# XP_017272265.1 ATP synthase subunit f, mitochondrial, Kryptolebias marmoratus

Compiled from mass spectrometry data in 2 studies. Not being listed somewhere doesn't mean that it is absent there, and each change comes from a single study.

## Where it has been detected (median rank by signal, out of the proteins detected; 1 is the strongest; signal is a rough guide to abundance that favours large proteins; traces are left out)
• forebrain: rank 420 of 1200 (1 study)
• brain: rank 430 of 810 (1 study)
• liver: rank 520 of 800 (1 study)